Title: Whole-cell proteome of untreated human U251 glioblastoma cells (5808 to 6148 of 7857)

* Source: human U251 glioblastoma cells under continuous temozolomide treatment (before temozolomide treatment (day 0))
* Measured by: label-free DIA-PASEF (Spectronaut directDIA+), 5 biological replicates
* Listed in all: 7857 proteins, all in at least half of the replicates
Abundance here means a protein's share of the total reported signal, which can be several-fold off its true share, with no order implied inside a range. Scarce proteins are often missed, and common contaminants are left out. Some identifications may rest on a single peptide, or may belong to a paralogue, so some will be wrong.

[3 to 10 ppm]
* ABCC5 ATP-binding cassette sub-family C member 5 [O15440]
* ABHD4 (Lyso)-N-acylphosphatidylethanolamine lipase [Q8TB40]
* ACVR1 Activin receptor type-1 [Q04771]
* ADAT3 Probable inactive tRNA-specific adenosine deaminase-like protein 3 [Q96EY9]
* ADORA1 Adenosine receptor A1 [P30542]
* AGAP1 Arf-GAP with GTPase, ANK repeat and PH domain-containing protein 1 [Q9UPQ3]
* AHDC1 Transcription factor Gibbin [Q5TGY3]
* AKAP10 A-kinase anchor protein 10, mitochondrial [O43572]
* ALDH5A1 Succinate-semialdehyde dehydrogenase, mitochondrial [P51649]
* ALKBH3 Alpha-ketoglutarate-dependent dioxygenase alkB homolog 3 [Q96Q83]
* ALKBH6 Probable RNA/DNA demethylase ALKBH6 [Q3KRA9]
* ALKBH7 Alpha-ketoglutarate-dependent dioxygenase alkB homolog 7, mitochondrial [Q9BT30]
* ANGEL1 Protein angel homolog 1 [Q9UNK9]
* ANKRD39 Ankyrin repeat domain-containing protein 39 [Q53RE8]
* ARV1 Protein ARV1 [Q9H2C2]
* ATL1 Atlastin-1 [Q8WXF7]
* ATN1 Atrophin-1 [P54259]
* ATP5IF1 ATPase inhibitor, mitochondrial [Q9UII2]
* ATP9A Probable phospholipid-transporting ATPase IIA [O75110]
* BCL9 B-cell CLL/lymphoma 9 protein [O00512]
* BLTP3B Bridge-like lipid transfer protein family member 3B [A0JNW5]
* BOD1 Biorientation of chromosomes in cell division protein 1 [Q96IK1]
* BRD1 Bromodomain-containing protein 1 [O95696]
* BRF1 Transcription factor IIIB 90 kDa subunit [Q92994]
* C1GALT1 Glycoprotein-N-acetylgalactosamine 3-beta-galactosyltransferase 1 [Q9NS00]
* C1QTNF6 Complement C1q tumor necrosis factor-related protein 6 [Q9BXI9]
* C2CD2 C2 domain-containing protein 2 [Q9Y426]
* C2CD2L Phospholipid transfer protein C2CD2L [O14523]
* C2orf69 Mitochondrial protein C2orf69 [Q8N8R5]
* C3 Complement C3 [P01024]
* C6orf120 UPF0669 protein C6orf120 [Q7Z4R8]
* CA13 Carbonic anhydrase 13 [Q8N1Q1]
* CADPS2 Calcium-dependent secretion activator 2 [Q86UW7]
* CAMKK2 Calcium/calmodulin-dependent protein kinase kinase 2 [Q96RR4]
* CARNMT1 Carnosine N-methyltransferase [Q8N4J0]
* CASKIN2 Caskin-2 [Q8WXE0]
* CASP2 Caspase-2 [P42575]
* CASP7 Caspase-7 [P55210]
* CASTOR2 Cytosolic arginine sensor for mTORC1 subunit 2 [A6NHX0]
* CCND1 G1/S-specific cyclin-D1 [P24385]
* CCNL2 Cyclin-L2 [Q96S94]
* CCNYL1 Cyclin-Y-like protein 1 [Q8N7R7]
* CCP110 Centriolar coiled-coil protein of 110 kDa [O43303]
* CD109 CD109 antigen [Q6YHK3]
* CD46 Membrane cofactor protein [P15529]
* CD55 Complement decay-accelerating factor [P08174]
* CDK16 Cyclin-dependent kinase 16 [Q00536]
* CDK4 Cyclin-dependent kinase 4 [P11802]
* CDK5RAP2 CDK5 regulatory subunit-associated protein 2 [Q96SN8]
* CDS2 Phosphatidate cytidylyltransferase 2 [O95674]
* CEBPA CCAAT/enhancer-binding protein alpha [P49715]
* CENPA Histone H3-like centromeric protein A [P49450]
* CENPO Centromere protein O [Q9BU64]
* CENPX Centromere protein X [A8MT69]
* CERS1 Ceramide synthase 1 [P27544]
* CHD6 Chromodomain-helicase-DNA-binding protein 6 [Q8TD26]
* CHIC2 Cysteine-rich hydrophobic domain-containing protein 2 [Q9UKJ5]
* CHST14 Carbohydrate sulfotransferase 14 [Q8NCH0]
* CNEP1R1 Nuclear envelope phosphatase-regulatory subunit 1 [Q8N9A8]
* CNIH4 Protein cornichon homolog 4 [Q9P003]
* CNOT6L CCR4-NOT transcription complex subunit 6-like [Q96LI5]
* COASY Bifunctional coenzyme A synthase [Q13057]
* COMMD1 COMM domain-containing protein 1 [Q8N668]
* COMMD2 COMM domain-containing protein 2 [Q86X83]
* COP1 E3 ubiquitin-protein ligase COP1 [Q8NHY2]
* COQ5 2-methoxy-6-polyprenyl-1,4-benzoquinol methylase, mitochondrial [Q5HYK3]
* COQ8B Atypical kinase COQ8B, mitochondrial [Q96D53]
* COX18 Cytochrome c oxidase assembly protein COX18, mitochondrial [Q8N8Q8]
* CPEB4 Cytoplasmic polyadenylation element-binding protein 4 [Q17RY0]
* CPTP Ceramide-1-phosphate transfer protein [Q5TA50]
* CRIPT Cysteine-rich PDZ-binding protein [Q9P021]
* CROT Peroxisomal carnitine O-octanoyltransferase [Q9UKG9]
* CRYBG3 Very large A-kinase anchor protein [Q68DQ2]
* CSNK1E Casein kinase I isoform epsilon [P49674]
* CTSS Cathepsin S [P25774]
* CUEDC1 CUE domain-containing protein 1 [Q9NWM3]
* CXXC5 CXXC-type zinc finger protein 5 [Q7LFL8]
* DCAF12 DDB1- and CUL4-associated factor 12 [Q5T6F0]
* DDX11 ATP-dependent DNA helicase DDX11 [Q96FC9]
* DDX31 ATP-dependent DNA helicase DDX31 [Q9H8H2]
* DDX60 Probable ATP-dependent RNA helicase DDX60 [Q8IY21]
* DENND6A Protein DENND6A [Q8IWF6]
* DEPDC1 DEP domain-containing protein 1A [Q5TB30]
* DGCR8 Microprocessor complex subunit DGCR8 [Q8WYQ5]
* DHX35 Probable ATP-dependent RNA helicase DHX35 [Q9H5Z1]
* DLG5 Disks large homolog 5 [Q8TDM6]
* DNAJC5 DnaJ homolog subfamily C member 5 [Q9H3Z4]
* DNTTIP1 Deoxynucleotidyltransferase terminal-interacting protein 1 [Q9H147]
* DOCK11 Dedicator of cytokinesis protein 11 [Q5JSL3]
* DTL Denticleless protein homolog [Q9NZJ0]
* E2F3 Transcription factor E2F3 [O00716]
* EARS2 Nondiscriminating glutamyl-tRNA synthetase EARS2, mitochondrial [Q5JPH6]
* EDRF1 Erythroid differentiation-related factor 1 [Q3B7T1]
* EMC3 ER membrane protein complex subunit 3 [Q9P0I2]
* ENKD1 Enkurin domain-containing protein 1 [Q9H0I2]
* EPHA4 Ephrin type-A receptor 4 [P54764]
* EPHB2 Ephrin type-B receptor 2 [P29323]
* ERCC6 DNA excision repair protein ERCC-6 [Q03468]
* ERF ETS domain-containing transcription factor ERF [P50548]
* ESS2 Splicing factor ESS-2 homolog [Q96DF8]
* F11R Junctional adhesion molecule A [Q9Y624]
* F8A1 40-kDa huntingtin-associated protein [P23610]
* FAHD1 Oxaloacetate tautomerase FAHD1, mitochondrial [Q6P587]
* FAM20B Glycosaminoglycan xylosylkinase [O75063]
* FANCE Fanconi anemia group E protein [Q9HB96]
* FBXL3 F-box/LRR-repeat protein 3 [Q9UKT7]
* FCGRT IgG receptor FcRn large subunit p51 [P55899]
* FEZ2 Fasciculation and elongation protein zeta-2 [Q9UHY8]
* FKBP14 Peptidyl-prolyl cis-trans isomerase FKBP14 [Q9NWM8]
* FN1 Fibronectin [P02751]
* FRMD6 FERM domain-containing protein 6 [Q96NE9]
* FSTL1 Follistatin-related protein 1 [Q12841]
* GABPB1 GA-binding protein subunit beta-1 [Q06547]
* GANC Neutral alpha-glucosidase C [Q8TET4]
* GBP5 Guanylate-binding protein 5 [Q96PP8]
* GGA3 ADP-ribosylation factor-binding protein GGA3 [Q9NZ52]
* GLI3 Transcriptional activator GLI3 [P10071]
* GNG7 Guanine nucleotide-binding protein G(I)/G(S)/G(O) subunit gamma-7 [O60262]
* GNPTG N-acetylglucosamine-1-phosphotransferase subunit gamma [Q9UJJ9]
* GPR89A/GPR89B Golgi pH regulator A [B7ZAQ6]
* GRIP1 Glutamate receptor-interacting protein 1 [Q9Y3R0]
* GSPT2 Eukaryotic peptide chain release factor GTP-binding subunit ERF3B [Q8IYD1]
* GTF2H3 General transcription factor IIH subunit 3 [Q13889]
* HABP4 Intracellular hyaluronan-binding protein 4 [Q5JVS0]
* HDHD3 Haloacid dehalogenase-like hydrolase domain-containing protein 3 [Q9BSH5]
* HEXIM2 Protein HEXIM2 [Q96MH2]
* HMGN4 High mobility group nucleosome-binding domain-containing protein 4 [O00479]
* HPS3 BLOC-2 complex member HPS3 [Q969F9]
* HSF2 Heat shock factor protein 2 [Q03933]
* ICMT Protein-S-isoprenylcysteine O-methyltransferase [O60725]
* IFT122 Intraflagellar transport protein 122 homolog [Q9HBG6]
* IFT140 Intraflagellar transport protein 140 homolog [Q96RY7]
* INPP4A Inositol polyphosphate-4-phosphatase type I A [Q96PE3]
* INTS2 Integrator complex subunit 2 [Q9H0H0]
* ISCA2 Iron-sulfur cluster assembly 2 homolog, mitochondrial [Q86U28]
* ISG15 Ubiquitin-like protein ISG15 [P05161]
* ISG20L2 Interferon-stimulated 20 kDa exonuclease-like 2 [Q9H9L3]
* ITGA1 Integrin alpha-1 [P56199]
* ITGA4 Integrin alpha-4 [P13612]
* ITM2C Integral membrane protein 2C [Q9NQX7]
* JMY Junction-mediating and -regulatory protein [Q8N9B5]
* KCMF1 E3 ubiquitin-protein ligase KCMF1 [Q9P0J7]
* KEAP1 Kelch-like ECH-associated protein 1 [Q14145]
* KIF16B Kinesin-like protein KIF16B [Q96L93]
* KIF20B Kinesin-like protein KIF20B [Q96Q89]
* KIF3C Kinesin-like protein KIF3C [O14782]
* KMT2B Histone-lysine N-methyltransferase 2B [Q9UMN6]
* KRTCAP2 Dolichyl-diphosphooligosaccharide--protein glycosyltransferase subunit KCP2 [Q8N6L1]
* L1CAM Neural cell adhesion molecule L1 [P32004]
* L3MBTL3 Lethal(3)malignant brain tumor-like protein 3 [Q96JM7]
* LARP6 La-related protein 6 [Q9BRS8]
* LCOR Ligand-dependent corepressor [Q96JN0]
* LCP1 Plastin-2 [P13796]
* LDAH Lipid droplet-associated hydrolase [Q9H6V9]
* LDOC1 Protein LDOC1 [O95751]
* LIMK1 LIM domain kinase 1 [P53667]
* LPIN1 Phosphatidate phosphatase LPIN1 [Q14693]
* LRCH4 Leucine-rich repeat and calponin homology domain-containing protein 4 [O75427]
* LRP1 Prolow-density lipoprotein receptor-related protein 1 [Q07954]
* LYSMD2 LysM and putative peptidoglycan-binding domain-containing protein 2 [Q8IV50]
* MAGI3 Membrane-associated guanylate kinase, WW and PDZ domain-containing protein 3 [Q5TCQ9]
* MAN2B2 Epididymis-specific alpha-mannosidase [Q9Y2E5]
* MARCHF6 E3 ubiquitin-protein ligase MARCHF6 [O60337]
* MARK3 MAP/microtubule affinity-regulating kinase 3 [P27448]
* MCEE Methylmalonyl-CoA epimerase, mitochondrial [Q96PE7]
* MCL1 Induced myeloid leukemia cell differentiation protein Mcl-1 [Q07820]
* MCM8 DNA helicase MCM8 [Q9UJA3]
* MCRIP2 MAPK regulated corepressor interacting protein 2 [Q9BUT9]
* MEAK7 MTOR-associated protein MEAK7 [Q6P9B6]
* MED18 Mediator of RNA polymerase II transcription subunit 18 [Q9BUE0]
* METTL9 Protein-L-histidine N-pros-methyltransferase [Q9H1A3]
* MFGE8 Lactadherin [Q08431]
* MIB1 E3 ubiquitin-protein ligase MIB1 [Q86YT6]
* MICALL2 MICAL-like protein 2 [Q8IY33]
* MID1IP1 Mid1-interacting protein 1 [Q9NPA3]
* MIER3 Mesoderm induction early response protein 3 [Q7Z3K6]
* MRPL55 Large ribosomal subunit protein mL55 [Q7Z7F7]
* MRPS18C Small ribosomal subunit protein bS18m [Q9Y3D5]
* MSMO1 Methylsterol monooxygenase 1 [Q15800]
* MTFR2 Mitochondrial fission regulator 2 [Q6P444]
* NAA40 N-alpha-acetyltransferase 40 [Q86UY6]
* NCOA2 Nuclear receptor coactivator 2 [Q15596]
* NDOR1 NADPH-dependent diflavin oxidoreductase 1 [Q9UHB4]
* NDRG4 Protein NDRG4 [Q9ULP0]
* NDUFA11 NADH dehydrogenase [ubiquinone] 1 alpha subcomplex subunit 11 [Q86Y39]
* NDUFB7 NADH dehydrogenase [ubiquinone] 1 beta subcomplex subunit 7 [P17568]
* NEK6 Serine/threonine-protein kinase Nek6 [Q9HC98]
* NELFCD Negative elongation factor C/D [Q8IXH7]
* NFRKB Nuclear factor related to kappa-B-binding protein [Q6P4R8]
* NFYA Nuclear transcription factor Y subunit alpha [P23511]
* NHSL1 NHS-like protein 1 [Q5SYE7]
* NKAPD1 Uncharacterized protein NKAPD1 [Q6ZUT1]
* NKIRAS1 NF-kappa-B inhibitor-interacting Ras-like protein 1 [Q9NYS0]
* NOVA2 RNA-binding protein Nova-2 [Q9UNW9]
* NSMCE1 Non-structural maintenance of chromosomes element 1 homolog [Q8WV22]
* NSUN6 tRNA (cytosine(72)-C(5))-methyltransferase NSUN6 [Q8TEA1]
* NUDT15 Nucleotide triphosphate diphosphatase NUDT15 [Q9NV35]
* NUDT18 8-oxo-dGDP phosphatase NUDT18 [Q6ZVK8]
* OCLN Occludin [Q16625]
* ODR4 Protein odr-4 homolog [Q5SWX8]
* OPHN1 Oligophrenin-1 [O60890]
* OPTN Optineurin [Q96CV9]
* ORC1 Origin recognition complex subunit 1 [Q13415]
* PAN2 PAN2-PAN3 deadenylation complex catalytic subunit PAN2 [Q504Q3]
* PARP2 Poly [ADP-ribose] polymerase 2 [Q9UGN5]
* PDRG1 p53 and DNA damage-regulated protein 1 [Q9NUG6]
* PDSS2 All trans-polyprenyl-diphosphate synthase PDSS2 [Q86YH6]
* PEX3 Peroxisomal biogenesis factor 3 [P56589]
* PIGB GPI alpha-1,2-mannosyltransferase 3 [Q92521]
* PJA2 E3 ubiquitin-protein ligase Praja-2 [O43164]
* PLAT Tissue-type plasminogen activator [P00750]
* PLCH1 1-phosphatidylinositol 4,5-bisphosphate phosphodiesterase eta-1 [Q4KWH8]
* PLCL2 Inactive phospholipase C-like protein 2 [Q9UPR0]
* PLEKHA3 Pleckstrin homology domain-containing family A member 3 [Q9HB20]
* PLEKHO2 Pleckstrin homology domain-containing family O member 2 [Q8TD55]
* PLPP6 Polyisoprenoid diphosphate/phosphate phosphohydrolase PLPP6 [Q8IY26]
* PLXNB1 Plexin-B1 [O43157]
* PMS2 Mismatch repair endonuclease PMS2 [P54278]
* PNMA2 Paraneoplastic antigen Ma2 [Q9UL42]
* POLB DNA polymerase beta [P06746]
* POLE2 DNA polymerase epsilon subunit 2 [P56282]
* POLR3E DNA-directed RNA polymerase III subunit RPC5 [Q9NVU0]
* PPP1R13L RelA-associated inhibitor [Q8WUF5]
* PPP2R5C Serine/threonine-protein phosphatase 2A 56 kDa regulatory subunit gamma isoform [Q13362]
* PPT2 Lysosomal thioesterase PPT2 [Q9UMR5]
* PRKRIP1 PRKR-interacting protein 1 [Q9H875]
* PROCR Endothelial protein C receptor [Q9UNN8]
* PRR14 Proline-rich protein 14 [Q9BWN1]
* PRUNE1 Exopolyphosphatase PRUNE1 [Q86TP1]
* PRUNE2 Protein prune homolog 2 [Q8WUY3]
* PTPN9 Tyrosine-protein phosphatase non-receptor type 9 [P43378]
* PUDP Pseudouridine-5'-phosphatase [Q08623]
* PXMP4 Peroxisomal membrane protein 4 [Q9Y6I8]
* R3HDM4 R3H domain-containing protein 4 [Q96D70]
* RALB Ras-related protein Ral-B [P11234]
* RAPGEF1 Rap guanine nucleotide exchange factor 1 [Q13905]
* RBM45 RNA-binding protein 45 [Q8IUH3]
* RELCH RAB11-binding protein RELCH [Q9P260]
* RGP1 RAB6A-GEF complex partner protein 2 [Q92546]
* RMND1 Required for meiotic nuclear division protein 1 homolog [Q9NWS8]
* RNF25 E3 ubiquitin-protein ligase RNF25 [Q96BH1]
* ROGDI Protein rogdi homolog [Q9GZN7]
* ROMO1 Reactive oxygen species modulator 1 [P60602]
* RPAP2 Putative RNA polymerase II subunit B1 CTD phosphatase RPAP2 [Q8IXW5]
* RUSC1 AP-4 complex accessory subunit RUSC1 [Q9BVN2]
* SASH1 SAM and SH3 domain-containing protein 1 [O94885]
* SASS6 Spindle assembly abnormal protein 6 homolog [Q6UVJ0]
* SELENOK Selenoprotein K [Q9Y6D0]
* SEMA4D Semaphorin-4D [Q92854]
* SEMA6B Semaphorin-6B [Q9H3T3]
* SEPHS2 Selenide, water dikinase 2 [Q99611]
* SERPINB8 Serpin B8 [P50452]
* SFXN5 Sideroflexin-5 [Q8TD22]
* SGF29 SAGA-associated factor 29 [Q96ES7]
* SH3BP2 SH3 domain-binding protein 2 [P78314]
* SHLD2 Shieldin complex subunit 2 [Q86V20]
* SHROOM1 Protein Shroom1 [Q2M3G4]
* SIPA1L2 Signal-induced proliferation-associated 1-like protein 2 [Q9P2F8]
* SKA3 Spindle and kinetochore-associated protein 3 [Q8IX90]
* SLC16A2 Monocarboxylate transporter 8 [P36021]
* SLC1A4 Neutral amino acid transporter A [P43007]
* SLC20A1 Sodium-dependent phosphate transporter 1 [Q8WUM9]
* SLC25A17 Peroxisomal membrane protein PMP34 [O43808]
* SLC25A19 Mitochondrial thiamine pyrophosphate carrier [Q9HC21]
* SLC30A1 Proton-coupled zinc antiporter SLC30A1 [Q9Y6M5]
* SLC30A3 Probable proton-coupled zinc antiporter SLC30A3 [Q99726]
* SLC35B4 Nucleotide sugar transporter SLC35B4 [Q969S0]
* SLC38A10 Solute carrier family 38 member 10 [Q9HBR0]
* SLC38A2 Sodium-coupled neutral amino acid symporter 2 [Q96QD8]
* SLC38A7 Sodium-coupled neutral amino acid transporter 7 [Q9NVC3]
* SLC44A1 Choline transporter-like protein 1 [Q8WWI5]
* SMDT1 Essential MCU regulator, mitochondrial [Q9H4I9]
* SNAPC2 snRNA-activating protein complex subunit 2 [Q13487]
* SNX30 Sorting nexin-30 [Q5VWJ9]
* SNX33 Sorting nexin-33 [Q8WV41]
* SOX21 Transcription factor SOX-21 [Q9Y651]
* SOX5 Transcription factor SOX-5 [P35711]
* SP1 Transcription factor Sp1 [P08047]
* SPEG Striated muscle preferentially expressed protein kinase [Q15772]
* SPP1 Osteopontin [P10451]
* SRR Serine racemase [Q9GZT4]
* SSBP3 Single-stranded DNA-binding protein 3 [Q9BWW4]
* SSX2IP Afadin- and alpha-actinin-binding protein [Q9Y2D8]
* ST3GAL4 CMP-N-acetylneuraminate-beta-galactosamide-alpha-2,3-sialyltransferase 4 [Q11206]
* STK11 Serine/threonine-protein kinase STK11 [Q15831]
* STX18 Syntaxin-18 [Q9P2W9]
* SYT11 Synaptotagmin-11 [Q9BT88]
* TAF1B TATA box-binding protein-associated factor RNA polymerase I subunit B [Q53T94]
* TAF1C TATA box-binding protein-associated factor RNA polymerase I subunit C [Q15572]
* TAPT1 Transmembrane anterior posterior transformation protein 1 homolog [Q6NXT6]
* TARBP1 tRNA (guanosine(18)-2'-O)-methyltransferase TARBP1 [Q13395]
* TASOR2 Protein TASOR 2 [Q5VWN6]
* TBC1D10A TBC1 domain family member 10A [Q9BXI6]
* TCIRG1 V-type proton ATPase 116 kDa subunit a 3 [Q13488]
* TFE3 Transcription factor E3 [P19532]
* TGFBRAP1 Transforming growth factor-beta receptor-associated protein 1 [Q8WUH2]
* TGOLN2 Trans-Golgi network integral membrane protein 2 [O43493]
* TICRR Treslin [Q7Z2Z1]
* TK2 Thymidine kinase 2, mitochondrial [O00142]
* TMEM104 Transmembrane protein 104 [Q8NE00]
* TMEM126B Complex I assembly factor TMEM126B, mitochondrial [Q8IUX1]
* TMEM242 Transmembrane protein 242 [Q9NWH2]
* TMLHE Trimethyllysine dioxygenase, mitochondrial [Q9NVH6]
* TNIK TRAF2 and NCK-interacting protein kinase [Q9UKE5]
* TRAF3IP2 E3 ubiquitin ligase TRAF3IP2 [O43734]
* TRAPPC14 Trafficking protein particle complex subunit 14 [Q8WVR3]
* TRIM65 E3 ubiquitin-protein ligase TRIM65 [Q6PJ69]
* TRIT1 tRNA dimethylallyltransferase [Q9H3H1]
* TRPT1 tRNA 2'-phosphotransferase 1 [Q86TN4]
* TSC1 Hamartin [Q92574]
* TSPAN9 Tetraspanin-9 [O75954]
* TTC17 Tetratricopeptide repeat protein 17 [Q96AE7]
* TTC7B Tetratricopeptide repeat protein 7B [Q86TV6]
* TTF1 Transcription termination factor 1 [Q15361]
* TTL Tubulin--tyrosine ligase [Q8NG68]
* TTYH3 Protein tweety homolog 3 [Q9C0H2]
* TUBGCP6 Gamma-tubulin complex component 6 [Q96RT7]
* TUT4 Terminal uridylyltransferase 4 [Q5TAX3]
* TWNK Twinkle mtDNA helicase [Q96RR1]
* TYK2 Non-receptor tyrosine-protein kinase TYK2 [P29597]
* TYW1 S-adenosyl-L-methionine-dependent tRNA 4-demethylwyosine synthase TYW1 [Q9NV66]
* UBE3B Ubiquitin-protein ligase E3B [Q7Z3V4]
* UIMC1 BRCA1-A complex subunit RAP80 [Q96RL1]
* VAMP3 Vesicle-associated membrane protein 3 [Q15836]
* VIPAS39 Spermatogenesis-defective protein 39 homolog [Q9H9C1]
* VPS37A Vacuolar protein sorting-associated protein 37A [Q8NEZ2]
* XPO4 Exportin-4 [Q9C0E2]
* YEATS4 YEATS domain-containing protein 4 [O95619]
* YIPF2 Protein YIPF2 [Q9BWQ6]
* YY1AP1 YY1-associated protein 1 [Q9H869]
* ZBTB20 Zinc finger and BTB domain-containing protein 20 [Q9HC78]
* ZBTB40 Zinc finger and BTB domain-containing protein 40 [Q9NUA8]
* ZC2HC1A Zinc finger C2HC domain-containing protein 1A [Q96GY0]
* ZDHHC17 Palmitoyltransferase ZDHHC17 [Q8IUH5]
* ZDHHC18 Palmitoyltransferase ZDHHC18 [Q9NUE0]
* ZFAND3 AN1-type zinc finger protein 3 [Q9H8U3]
* ZFYVE1 Zinc finger FYVE domain-containing protein 1 [Q9HBF4]
* ZNF316 Zinc finger protein 316 [A6NFI3]
* ZNF483 Zinc finger protein 483 [Q8TF39]
* ZNF574 Zinc finger protein 574 [Q6ZN55]
* ZNF644 Zinc finger protein 644 [Q9H582]